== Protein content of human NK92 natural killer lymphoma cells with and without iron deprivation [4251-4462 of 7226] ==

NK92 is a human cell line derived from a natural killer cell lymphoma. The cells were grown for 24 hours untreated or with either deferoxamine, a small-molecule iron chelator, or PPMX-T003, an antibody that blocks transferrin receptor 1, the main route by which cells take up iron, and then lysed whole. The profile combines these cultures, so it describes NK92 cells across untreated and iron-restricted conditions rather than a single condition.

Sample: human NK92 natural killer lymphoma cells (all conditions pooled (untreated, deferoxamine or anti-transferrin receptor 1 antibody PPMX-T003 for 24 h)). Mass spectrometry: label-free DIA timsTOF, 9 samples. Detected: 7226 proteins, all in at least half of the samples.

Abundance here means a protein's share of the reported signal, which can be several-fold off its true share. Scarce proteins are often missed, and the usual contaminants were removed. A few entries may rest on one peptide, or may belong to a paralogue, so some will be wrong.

COX6C (Cytochrome c oxidase subunit 6C) [P09669]: 29 ppm; DIAPH2 (Diaphanous related formin 2) [A0A1S5UYZ9]: 29 ppm; MGMT (Methylated-DNA--protein-cysteine methyltransferase) [P16455]: 29 ppm; RBIS (Ribosomal biogenesis factor) [Q8N0T1]: 29 ppm; HTATIP2 (Protein HTATIP2) [Q9BUP3]: 29 ppm; MARK3 (MAP/microtubule affinity-regulating kinase 3) [P27448]: 29 ppm; BET1L (BET1-like protein) [Q9NYM9]: 29 ppm; SLC27A4 (Long-chain fatty acid transport protein 4) [Q6P1M0]: 29 ppm; MED24 (Mediator of RNA polymerase II transcription subunit 24) [O75448]: 28 ppm; NME6 (Nucleoside diphosphate kinase 6) [O75414]: 28 ppm; DSN1 (Kinetochore-associated protein DSN1 homolog) [Q9H410]: 28 ppm; COG4 (Conserved oligomeric Golgi complex subunit 4) [Q9H9E3]: 28 ppm; TMEM208 (Transmembrane protein 208) [Q9BTX3]: 28 ppm; PEX19 (Peroxisomal biogenesis factor 19) [P40855]: 28 ppm; HSF1 (Heat shock factor protein 1) [Q00613]: 28 ppm; GCC2 (GRIP and coiled-coil domain-containing protein 2) [Q8IWJ2]: 28 ppm; RSRC2 (Arginine/serine-rich coiled-coil protein 2) [Q7L4I2]: 28 ppm; SPRYD4 (SPRY domain-containing protein 4) [Q8WW59]: 28 ppm.
ADO (2-aminoethanethiol dioxygenase) [Q96SZ5]: 28 ppm; B4DRA2 (cDNA FLJ57828, highly similar to Treacle protein): 28 ppm; RBBP9 (Serine hydrolase RBBP9) [O75884]: 28 ppm; THEM4 (Acyl-coenzyme A thioesterase THEM4) [Q5T1C6]: 28 ppm; TUBGCP4 (Gamma-tubulin complex component 4) [Q9UGJ1]: 28 ppm; GEMIN6 (Gem-associated protein 6) [Q8WXD5]: 28 ppm; THOC1 (THO complex subunit 1) [Q96FV9]: 28 ppm; MT2A/MT1G/MT1X (Metallothionein-2) [P02795]: 28 ppm; AGO2 (Protein argonaute-2) [Q9UKV8]: 28 ppm; HECA (Headcase protein homolog) [Q9UBI9]: 28 ppm; PUS3 (tRNA pseudouridine(38/39) synthase) [Q9BZE2]: 28 ppm; ATRIP (ATR-interacting protein) [Q8WXE1]: 28 ppm; CDC34 (Ubiquitin-conjugating enzyme E2 R1) [P49427]: 28 ppm; BSDC1 (BSD domain-containing protein 1) [Q9NW68]: 28 ppm; KANSL3 (KAT8 regulatory NSL complex subunit 3) [Q9P2N6]: 28 ppm; EDRF1 (Erythroid differentiation-related factor 1) [Q3B7T1]: 28 ppm; TOR1A (Torsin-1A) [O14656]: 28 ppm; UTP25 (U3 small nucleolar RNA-associated protein 25 homolog) [Q68CQ4]: 28 ppm.
C17orf75 (Protein Njmu-R1) [Q9HAS0]: 28 ppm; TEX264 (Testis-expressed protein 264) [Q9Y6I9]: 28 ppm; PLEKHO1 (Pleckstrin homology domain-containing family O member 1) [Q53GL0]: 28 ppm; PLD3 (5'-3' exonuclease PLD3) [Q8IV08]: 28 ppm; APBB1 (Amyloid beta precursor protein binding family B member 1) [O00213]: 28 ppm; PPP4R3B (Serine/threonine-protein phosphatase 4 regulatory subunit 3B) [Q5MIZ7]: 28 ppm; EMC8 (ER membrane protein complex subunit 8) [O43402]: 28 ppm; SEL1L3 (Protein sel-1 homolog 3) [Q68CR1]: 28 ppm; CLK2 (Dual specificity protein kinase CLK2) [P49760]: 28 ppm; RRN3 (RNA polymerase I-specific transcription initiation factor RRN3) [Q9NYV6]: 28 ppm; MATK (Megakaryocyte-associated tyrosine-protein kinase) [P42679]: 28 ppm; EPC2 (Enhancer of polycomb homolog 2) [Q52LR7]: 28 ppm; EXOC7 (Exocyst complex component 7) [Q9UPT5]: 28 ppm; CENPO (Centromere protein O) [Q9BU64]: 28 ppm; ERAL1 (GTPase Era, mitochondrial) [O75616]: 28 ppm; ATP5F1D (ATP synthase F(1) complex subunit delta, mitochondrial) [P30049]: 28 ppm; PPP1R21 (Protein phosphatase 1 regulatory subunit 21) [Q6ZMI0]: 28 ppm; ITGB1 (Integrin beta-1) [P05556]: 28 ppm.
NUDT8 (Mitochondrial coenzyme A diphosphatase NUDT8) [Q8WV74]: 28 ppm; MAGED2 (Melanoma-associated antigen D2) [Q9UNF1]: 28 ppm; CRADD (Death domain-containing protein CRADD) [P78560]: 28 ppm; PLEKHG4 (Puratrophin-1) [Q58EX7]: 28 ppm; SLC23A2 (Solute carrier family 23 member 2) [Q9UGH3]: 28 ppm; SBF1 (Myotubularin-related protein 5) [O95248]: 28 ppm; FASTKD3 (FAST kinase domain-containing protein 3, mitochondrial) [Q14CZ7]: 28 ppm; SH2D1B (SH2 domain-containing protein 1B) [O14796]: 28 ppm; DTNBP1 (Dysbindin) [Q96EV8]: 28 ppm; RNF214 (RING finger protein 214) [Q8ND24]: 28 ppm; FAM120C (Constitutive coactivator of PPAR-gamma-like protein 2) [Q9NX05]: 28 ppm; PTDSS2 (Phosphatidylserine synthase 2) [Q9BVG9]: 28 ppm; NFS1 (Cysteine desulfurase) [Q9Y697]: 28 ppm; PKMYT1 (Membrane-associated tyrosine- and threonine-specific cdc2-inhibitory kinase) [Q99640]: 28 ppm; SPTBN1 (Spectrin beta chain, non-erythrocytic 1) [Q01082]: 27 ppm; TRIM14 (Tripartite motif-containing protein 14) [Q14142]: 27 ppm; ELP6 (Elongator complex protein 6) [Q0PNE2]: 27 ppm; OSGEPL1 (tRNA N6-adenosine threonylcarbamoyltransferase, mitochondrial) [Q9H4B0]: 27 ppm.
ZC3H7A (Zinc finger CCCH domain-containing protein 7A) [Q8IWR0]: 27 ppm; ZWINT (Outer kinetochore KNL1 complex subunit ZWINT) [O95229]: 27 ppm; PPFIA1 (Liprin-alpha-1) [Q13136]: 27 ppm; COX2 (Cytochrome c oxidase subunit 2) [A0A0E3JG40]: 27 ppm; SIPA1 (Signal-induced proliferation-associated protein 1) [Q96FS4]: 27 ppm; SLC12A9 (Solute carrier family 12 member 9) [Q9BXP2]: 27 ppm; SMYD2 (N-lysine methyltransferase SMYD2) [Q9NRG4]: 27 ppm; PRNP (Major prion protein) [P04156]: 27 ppm; B7Z2F4 (T-complex protein 1 subunit delta): 27 ppm; LMAN2L (VIP36-like protein) [Q9H0V9]: 27 ppm; PRMT9 (Protein arginine N-methyltransferase 9) [Q6P2P2]: 27 ppm; CALCOCO2 (Calcium-binding and coiled-coil domain-containing protein 2) [Q13137]: 27 ppm; TM2D1 (TM2 domain-containing protein 1) [Q9BX74]: 27 ppm; SMARCA2 (SWI/SNF-related matrix-associated actin-dependent regulator of chromatin subfamily A member 2) [P51531]: 27 ppm; NUB1 (NEDD8 ultimate buster 1) [Q9Y5A7]: 27 ppm; ITGAD (Integrin alpha-D) [Q13349]: 27 ppm; ALKBH4 (Alpha-ketoglutarate-dependent dioxygenase alkB homolog 4) [Q9NXW9]: 27 ppm; HSCB (Iron-sulfur cluster co-chaperone protein HscB) [Q8IWL3]: 27 ppm.
B3KXD8 (cDNA FLJ45265 fis, clone BRHIP2026346, highly similar to Mus musculus formin-like 3 (Fmnl3), mRNA): 27 ppm; SRPK2 (non-specific serine/threonine protein kinase) [A0A994J591]: 27 ppm; INTS10 (Integrator complex subunit 10) [Q9NVR2]: 27 ppm; MAPDA (N6-Methyl-AMP deaminase) [Q6DHV7]: 27 ppm; GNPTG (N-acetylglucosamine-1-phosphotransferase subunit gamma) [Q9UJJ9]: 27 ppm; B3KPS6 (Tyrosine-protein kinase): 27 ppm; CDK5RAP2 (CDK5 regulatory subunit-associated protein 2) [Q96SN8]: 27 ppm; LRCH1 (Leucine-rich repeat and calponin homology domain-containing protein 1) [Q9Y2L9]: 27 ppm; MACO1 (Macoilin) [Q8N5G2]: 27 ppm; TCF25 (Ribosome quality control complex subunit TCF25) [Q9BQ70]: 27 ppm; EMB (Embigin) [Q6PCB8]: 27 ppm; ZNF644 (Zinc finger protein 644) [Q9H582]: 27 ppm; HIKESHI (Protein Hikeshi) [Q53FT3]: 27 ppm; GTF3C2 (General transcription factor 3C polypeptide 2) [Q8WUA4]: 27 ppm; PDE6D (Retinal rod rhodopsin-sensitive cGMP 3',5'-cyclic phosphodiesterase subunit delta) [O43924]: 27 ppm; SLC35D1 (Nucleotide sugar transporter SLC35D1) [Q9NTN3]: 27 ppm; PBXIP1 (Pre-B-cell leukemia transcription factor-interacting protein 1) [Q96AQ6]: 27 ppm; PBRM1 (Protein polybromo-1) [Q86U86]: 27 ppm.
CDAN1 (Codanin-1) [Q8IWY9]: 27 ppm; UTP11 (Probable U3 small nucleolar RNA-associated protein 11) [Q9Y3A2]: 27 ppm; INO80E (INO80 complex subunit E) [Q8NBZ0]: 27 ppm; TYW3 (tRNA wybutosine-synthesizing protein 3 homolog) [Q6IPR3]: 27 ppm; SMG5 (Nonsense-mediated mRNA decay factor SMG5) [Q9UPR3]: 27 ppm; PRDM2 (PR domain zinc finger protein 2) [Q13029]: 27 ppm; SURF2 (Surfeit locus protein 2) [Q15527]: 27 ppm; ZNF592 (Zinc finger protein 592) [Q92610]: 27 ppm; AGT (Angiotensinogen) [P01019]: 27 ppm; CENPK (Centromere protein K) [Q9BS16]: 27 ppm; MITD1 (MIT domain-containing protein 1) [Q8WV92]: 27 ppm; CLK3 (Dual specificity protein kinase CLK3) [P49761]: 27 ppm; KIFBP (KIF-binding protein) [Q96EK5]: 27 ppm; C11orf54 (Ester hydrolase C11orf54) [Q9H0W9]: 27 ppm; APH1A (Gamma-secretase subunit APH-1A) [Q96BI3]: 27 ppm; ICMT (Protein-S-isoprenylcysteine O-methyltransferase) [O60725]: 27 ppm; OTUD4 (OTU domain-containing protein 4) [Q01804]: 27 ppm; ZFPL1 (Zinc finger protein-like 1) [O95159]: 27 ppm.
USP33 (Ubiquitin carboxyl-terminal hydrolase 33) [Q8TEY7]: 27 ppm; KIF21A (Kinesin-like protein KIF21A) [Q7Z4S6]: 27 ppm; ERLEC1 (Endoplasmic reticulum lectin 1) [Q96DZ1]: 27 ppm; PTRH1 (Peptidyl-tRNA hydrolase) [Q86Y79]: 27 ppm; SYF2 (Pre-mRNA-splicing factor SYF2) [O95926]: 27 ppm; DHDDS (Dehydrodolichyl diphosphate synthase complex subunit DHDDS) [Q86SQ9]: 27 ppm; ANKHD1 (Ankyrin repeat and KH domain containing 1) [D6RHC4]: 27 ppm; BICD2 (Protein bicaudal D homolog 2) [Q8TD16]: 27 ppm; SHC1 (SHC-transforming protein 1) [P29353]: 27 ppm; GHITM (Growth hormone-inducible transmembrane protein) [Q9H3K2]: 27 ppm; MKRN2 (E3 ubiquitin-protein ligase makorin-2) [Q9H000]: 27 ppm; ASXL2 (Putative Polycomb group protein ASXL2) [Q76L83]: 27 ppm; TAF6L (TAF6-like RNA polymerase II p300/CBP-associated factor-associated factor 65 kDa subunit 6L) [Q9Y6J9]: 27 ppm; MIA3 (Transport and Golgi organization protein 1 homolog) [Q5JRA6]: 27 ppm; USP4 (Ubiquitin carboxyl-terminal hydrolase 4) [Q13107]: 27 ppm; TTC27 (Tetratricopeptide repeat protein 27) [Q6P3X3]: 27 ppm; B4DDM6 (Mitotic checkpoint protein BUB3): 27 ppm; SRD5A3 (Polyprenal reductase) [Q9H8P0]: 26 ppm.
E2F3 (Transcription factor E2F3) [O00716]: 26 ppm; WDR89 (WD repeat-containing protein 89) [Q96FK6]: 26 ppm; POLR3E (DNA-directed RNA polymerase III subunit RPC5) [Q9NVU0]: 26 ppm; RAB22A (Ras-related protein Rab-22A) [Q9UL26]: 26 ppm; GPR107 (Protein GPR107) [Q5VW38]: 26 ppm; MKLN1 (Muskelin) [Q9UL63]: 26 ppm; MCM3AP (Germinal-center associated nuclear protein) [O60318]: 26 ppm; ACO1 (Cytoplasmic aconitate hydratase) [P21399]: 26 ppm; AKAP1 (A-kinase anchor protein 1, mitochondrial) [Q92667]: 26 ppm; HSPA1A/HSPA1B (Heat shock 70 kDa protein 1A) [P0DMV8]: 26 ppm; ESRRA (Steroid hormone receptor ERR1) [P11474]: 26 ppm; USP22 (Ubiquitin carboxyl-terminal hydrolase 22) [Q9UPT9]: 26 ppm; DLG1 (Disks large homolog 1) [Q12959]: 26 ppm; CDYL (Chromodomain Y-like protein) [Q9Y232]: 26 ppm; A0A3R5W301 (UBA2/WTIP fusion protein): 26 ppm; RNF170 (E3 ubiquitin-protein ligase RNF170) [Q96K19]: 26 ppm; RBM45 (RNA-binding protein 45) [Q8IUH3]: 26 ppm; AKT1 (RAC-alpha serine/threonine-protein kinase) [P31749]: 26 ppm.
GLRX5 (Glutaredoxin-related protein 5, mitochondrial) [Q86SX6]: 26 ppm; SNTB1 (Beta-1-syntrophin) [Q13884]: 26 ppm; VPS53 (Vacuolar protein sorting-associated protein 53 homolog) [Q5VIR6]: 26 ppm; NMNAT1 (Nicotinamide/nicotinic acid mononucleotide adenylyltransferase 1) [Q9HAN9]: 26 ppm; WIPI1 (WD repeat domain phosphoinositide-interacting protein 1) [Q5MNZ9]: 26 ppm; UPF3B (Regulator of nonsense transcripts 3B) [Q9BZI7]: 26 ppm; GPALPP1 (GPALPP motifs-containing protein 1) [Q8IXQ4]: 26 ppm; MANEAL (Glycoprotein endo-alpha-1,2-mannosidase-like protein) [Q5VSG8]: 26 ppm; TONSL (Tonsoku-like protein) [Q96HA7]: 26 ppm; AVL9 (Late secretory pathway protein AVL9 homolog) [Q8NBF6]: 26 ppm; ATP2A3 (Sarcoplasmic/endoplasmic reticulum calcium ATPase 3) [Q93084]: 26 ppm; MORF4L2 (Mortality factor 4-like protein 2) [Q15014]: 26 ppm; EDEM3 (ER degradation-enhancing alpha-mannosidase-like protein 3) [Q9BZQ6]: 26 ppm; DHX57 (Putative ATP-dependent RNA helicase DHX57) [Q6P158]: 26 ppm; ERCC4 (DNA repair endonuclease XPF) [Q92889]: 26 ppm; ATF2 (Cyclic AMP-dependent transcription factor ATF-2) [P15336]: 26 ppm; NPTN (Neuroplastin) [Q9Y639]: 26 ppm; TRPT1 (tRNA 2'-phosphotransferase 1) [Q86TN4]: 26 ppm.
WDR59 (GATOR2 complex protein WDR59) [Q6PJI9]: 26 ppm; FKBP7 (Peptidyl-prolyl cis-trans isomerase FKBP7) [Q9Y680]: 26 ppm; EXOC5 (Exocyst complex component 5) [O00471]: 26 ppm; SMC5 (Structural maintenance of chromosomes protein 5) [Q8IY18]: 26 ppm; MTF2 (Metal-response element-binding transcription factor 2) [Q9Y483]: 26 ppm; RTN4IP1 (NAD(P)H oxidoreductase RTN4IP1, mitochondrial) [Q8WWV3]: 26 ppm; MED14 (Mediator of RNA polymerase II transcription subunit 14) [O60244]: 26 ppm; RALA (Ras-related protein Ral-A) [P11233]: 26 ppm; RNF31 (E3 ubiquitin-protein ligase RNF31) [Q96EP0]: 26 ppm; CNTRL (Centriolin) [Q7Z7A1]: 26 ppm; GSTZ1 (maleylacetoacetate isomerase) [A0A0C4DFM0]: 26 ppm; COQ8B (Atypical kinase COQ8B, mitochondrial) [Q96D53]: 26 ppm; DGCR8 (Microprocessor complex subunit DGCR8) [Q8WYQ5]: 26 ppm; MTMR3 (Phosphatidylinositol-3,5-bisphosphate 3-phosphatase MTMR3) [Q13615]: 26 ppm; PIP5K1A (Phosphatidylinositol 4-phosphate 5-kinase type-1 alpha) [Q99755]: 26 ppm; CSGALNACT2 (Chondroitin sulfate N-acetylgalactosaminyltransferase 2) [Q8N6G5]: 26 ppm; TAF9B (Transcription initiation factor TFIID subunit 9B) [Q9HBM6]: 26 ppm; DLGAP5 (Disks large-associated protein 5) [Q15398]: 26 ppm.
RRP36 (Ribosomal RNA processing protein 36 homolog) [Q96EU6]: 26 ppm; COX15 (Heme A synthase COX15) [Q7KZN9]: 26 ppm; CCL5 (C-C motif chemokine 5) [P13501]: 26 ppm, seen in 7 of 9; B7Z695 (cDNA FLJ52742, highly similar to Periphilin-1): 26 ppm; DCAKD (Dephospho-CoA kinase domain-containing protein) [Q8WVC6]: 26 ppm; C15orf39 (Uncharacterized protein C15orf39) [Q6ZRI6]: 26 ppm; SLMAP (Sarcolemmal membrane-associated protein) [Q14BN4]: 26 ppm; TBC1D25 (TBC1 domain family member 25) [Q3MII6]: 26 ppm; DGUOK (Deoxyguanosine kinase, mitochondrial) [Q16854]: 26 ppm; TPP1 (Tripeptidyl-peptidase 1) [O14773]: 26 ppm; RTTN (Rotatin) [Q86VV8]: 26 ppm; BUD13 (BUD13 homolog) [Q9BRD0]: 26 ppm; TYW1 (S-adenosyl-L-methionine-dependent tRNA 4-demethylwyosine synthase TYW1) [Q9NV66]: 26 ppm; DFFB (DNA fragmentation factor subunit beta) [O76075]: 26 ppm.